== Affinity capture of eYFP-MVP1 from cryomilled Trypanosoma brucei in low-salt Triton X-100 buffer ==

Procyclic Trypanosoma brucei carrying eYFP-tagged major vault protein MVP1 were cryomilled and extracted in a low-salt buffer with 0.1% Triton X-100. Captures on anti-GFP nanobody beads were compared with captures from untagged parental cells.

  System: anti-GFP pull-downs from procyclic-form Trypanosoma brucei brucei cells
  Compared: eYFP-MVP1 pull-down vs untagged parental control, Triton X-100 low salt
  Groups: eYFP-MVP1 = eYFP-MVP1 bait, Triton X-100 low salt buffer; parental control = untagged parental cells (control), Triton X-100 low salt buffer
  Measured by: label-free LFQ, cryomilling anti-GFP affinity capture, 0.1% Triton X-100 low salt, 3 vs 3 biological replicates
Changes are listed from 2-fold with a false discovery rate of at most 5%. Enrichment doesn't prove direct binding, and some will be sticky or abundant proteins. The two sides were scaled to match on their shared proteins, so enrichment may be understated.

Of 538 proteins compared, 68 were enriched.

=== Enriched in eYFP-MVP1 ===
ARM-like helical domain-containing protein (Tb927.1.1670): 190-fold, q=0.0001; STE group serine/threonine-protein kinase, putative (Tb927.1.1530): 77-fold, q=0.0002; polyadenylate-binding protein 2 (Tb927.9.10770) [Tb927.9.10770:mRNA-p1]: 20-fold, q=0.04; Cell cycle sequence binding phosphoprotein, putative (Tb927.5.760) [Tb927.5.760:mRNA-p1]: 16-fold, q=0.0005; Flagella connector protein 1 (Tb927.11.1340) [Tb927.11.1340:mRNA-p1]: 14-fold, q=0.0001; delta-1-pyrroline-5-carboxylate dehydrogenase, putative (Tb927.10.3210) [Tb927.10.3210:mRNA-p1]: 12-fold, q=0.0002; replication factor C, subunit 4, putative (Tb927.11.9550) [Tb927.11.9550:mRNA-p1]: 11-fold, q=0.0009; ATP-dependent RNA helicase MTR4 (Tb927.10.7440) [Tb927.10.7440:mRNA-p1]: 8.9-fold, q=0.0002; replication factor C, subunit 3, putative (Tb927.9.12300) [Tb927.9.12300:mRNA-p1]: 6.9-fold, q=0.0008; replication factor C, subunit 2, putative (Tb927.6.3890) [Tb927.6.3890:mRNA-p1]: 6.6-fold, q=0.0004; replication factor C subunit 3, putative (Tb927.10.7990) [Tb927.10.7990:mRNA-p1]: 5.7-fold, q=0.001; RNA-binding protein, putative (Tb927.9.13990) [Tb927.9.13990:mRNA-p1]: 5.6-fold, q=0.02; polyadenylate-binding protein 1 (Tb927.9.9290) [Tb927.9.9290:mRNA-p1]: 4.7-fold, q=0.01; hypothetical protein, conserved (Tb927.4.4550) [Tb927.4.4550:mRNA-p1]: 4.5-fold, q=0.02; nucleolar RNA binding protein, putative (Tb927.9.5320) [Tb927.9.5320:mRNA-p1]: 4.5-fold, q=0.008; hypothetical protein, conserved (Tb927.7.7460) [Tb927.7.7460:mRNA-p1]: 4.2-fold, q=0.02; KKT-interacting protein 10 (Tb927.4.3150) [Tb927.4.3150:mRNA-p1]: 4.1-fold, q=0.0009; Zinc-finger double-stranded RNA-binding, putative (Tb927.3.3740) [Tb927.3.3740:mRNA-p1]: 3.9-fold, q=0.002; KKT-interacting protein 9 (Tb927.9.13970) [Tb927.9.13970:mRNA-p1]: 3.8-fold, q=0.001.
Kinetochore interacting protein 4 (Tb927.7.3080) [Tb927.7.3080:mRNA-p1]: 3.8-fold, q=0.0004; SET domain-containing protein, putative (Tb927.9.10100) [Tb927.9.10100:mRNA-p1]: 3.6-fold, q=0.002; dihydrolipoyl dehydrogenase (Tb927.11.16730) [Tb927.11.16730:mRNA-p1]: 3.5-fold, q=0.0009; heat shock protein, putative (Tb927.10.10960) [Tb927.10.10960:mRNA-p1]: 3.5-fold, q=0.006; DNA topoisomerase IB, large subunit (Tb927.4.1330) [Tb927.4.1330:mRNA-p1]: 3.5-fold, q=0.02; HIT zinc finger, putative (Tb927.11.2900) [Tb927.11.2900:mRNA-p1]: 3.4-fold, q=0.008; KKT-interacting protein 12 (Tb927.11.3340) [Tb927.11.3340:mRNA-p1]: 3.4-fold, q=0.0004; Translation initiation factor eIF-2B subunit epsilon, putative (Tb927.11.11570) [Tb927.11.11570:mRNA-p1]: 3.4-fold, q=0.02; S-adenosylhomocysteine hydrolase, putative (Tb927.11.9590) [Tb927.11.9590:mRNA-p1]: 3.2-fold, q=0.001; Kinetochore interacting protein 6 (Tb927.1.4680): 3.1-fold, q=0.0004; Zn-finger in Ran binding protein and others/FYVE zinc finger, putative (Tb927.10.13520) [Tb927.10.13520:mRNA-p1]: 3-fold, q=0.007; Plus-3 domain/Zinc finger, C3HC4 type (RING finger), putative (Tb927.11.12440) [Tb927.11.12440:mRNA-p1]: 2.9-fold, q=0.001; hypothetical protein, conserved (Tb927.11.9760) [Tb927.11.9760:mRNA-p1]: 2.8-fold, q=0.002; nucleolar RNA helicase II, putative (Tb927.5.4420) [Tb927.5.4420:mRNA-p1]: 2.8-fold, q=0.02; AAA ATPase, putative (Tb927.11.13360) [Tb927.11.13360:mRNA-p1]: 2.8-fold, q=0.002; hypothetical protein, conserved (Tb927.10.15360) [Tb927.10.15360:mRNA-p1]: 2.8-fold, q=0.0008; L-threonine 3-dehydrogenase (Tb927.6.2790) [Tb927.6.2790:mRNA-p1]: 2.8-fold, q=0.02; enolase (Tb927.10.2890) [Tb927.10.2890:mRNA-p1]: 2.7-fold, q=0.0005; RNA binding protein (Tb927.10.2240) [Tb927.10.2240:mRNA-p1]: 2.7-fold, q=0.03.
cysteine peptidase, Clan CA, family C1, Cathepsin L-like (Tb927.6.990) [Tb927.6.990:mRNA-p1]: 2.6-fold, q=0.02; Eukaryotic translation initiation factor 2-alpha kinase 3, putative (Tb927.6.2980) [Tb927.6.2980:mRNA-p1]: 2.6-fold, q=0.01; ATP-dependent DEAD/H RNA helicase, putative (Tb927.9.12510) [Tb927.9.12510:mRNA-p1]: 2.5-fold, q=0.04; translation initiation factor eIF2B delta subunit, putative (Tb927.11.1820) [Tb927.11.1820:mRNA-p1]: 2.4-fold, q=0.01; eukaryotic translation initiation factor 2 gamma, putative (Tb927.11.13250) [Tb927.11.13250:mRNA-p1]: 2.4-fold, q=0.009; nuclear RNA binding domain 2 (Tb927.11.14020) [Tb927.11.14020:mRNA-p1]: 2.3-fold, q=0.04; casein kinase I, isoform 2 (Tb927.5.800) [Tb927.5.800:mRNA-p1]: 2.2-fold, q=0.03; t- complex protein 1 (eta subunit), putative (Tb927.9.11270) [Tb927.9.11270:mRNA-p1]: 2.2-fold, q=0.03; CMGC/CLK family protein kinase, putative (Tb927.3.1610) [Tb927.3.1610:mRNA-p1]: 2.2-fold, q=0.01; hypothetical protein, conserved (Tb927.4.3060) [Tb927.4.3060:mRNA-p1]: 2.1-fold, q=0.02; triosephosphate isomerase (Tb927.11.5520) [Tb927.11.5520:mRNA-p1]: 2.1-fold, q=0.004; hypothetical protein, conserved (Tb927.11.2610) [Tb927.11.2610:mRNA-p1]: 2.1-fold, q=0.008; telomerase-associated protein, putative (Tb927.7.830) [Tb927.7.830:mRNA-p1]: 2.1-fold, q=0.02; Double RNA-binding domain containing protein 4 (Tb927.11.14100) [Tb927.11.14100:mRNA-p1]: 2.1-fold, q=0.03; hypothetical protein, conserved (Tb927.11.6440) [Tb927.11.6440:mRNA-p1]: 2.1-fold, q=0.006; eukaryotic translation initiation factor 2-alpha kinase 1, putative (Tb927.11.7210) [Tb927.11.7210:mRNA-p1]: 2-fold, q=0.03; RNA-binding protein 42 (RNA-binding motif protein 42) (Tb927.6.4440) [Tb927.6.4440:mRNA-p1]: 2-fold, q=0.02.

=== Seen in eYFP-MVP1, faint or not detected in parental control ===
Major vault protein (Tb927.5.4460) [Q57Z03]: 3/3 replicates; major vault protein, putative (Tb927.10.1990) [Tb927.10.1990:mRNA-p1]: 3/3 replicates; major vault protein, putative (Tb927.10.6310) [Tb927.10.6310:mRNA-p1]: 3/3 replicates; p21-C-terminal region-binding protein, putative (Tb927.11.9050) [Tb927.11.9050:mRNA-p1]: 3/3 replicates; Beta propeller protein 1 (Tb927.8.1980) [Tb927.8.1980:mRNA-p1]: 3/3 replicates; NUC130/3NT domain/SDA1, putative (Tb927.5.2660) [Tb927.5.2660:mRNA-p1]: 3/3 replicates; Mono-functional DNA-alkylating methyl methanesulfonate N-term/CPSF A subunit region, putative (Tb927.7.6980) [Tb927.7.6980:mRNA-p1]: 3/3 replicates; hypothetical protein, conserved (Tb927.10.11660) [Tb927.10.11660:mRNA-p1]: 3/3 replicates; nucleolar protein 56 (Tb927.8.3750) [Tb927.8.3750:mRNA-p1]: 3/3 replicates; hypothetical protein, conserved (Tb927.6.630) [Tb927.6.630:mRNA-p1]: 3/3 replicates; transcription factor BTF3, putative (Tb927.11.9700) [Tb927.11.9700:mRNA-p1]: 3/3 replicates; glyceraldehyde 3-phosphate dehydrogenase, cytosolic (Tb927.10.6880) [Tb927.10.6880:mRNA-p1]: 3/3 replicates; Plus-3 domain/Zinc finger, C3HC4 type (RING finger), putative (Tb927.6.1190) [Tb927.6.1190:mRNA-p1]: 3/3 replicates.

The three major vault protein paralogs were found only with the bait. Several replication factor C subunits, kinetochore-interacting proteins, poly(A)-binding proteins 1 and 2 and the RNA helicase MTR4 are also enriched. These may be transient or indirect associations that the milder extraction preserves.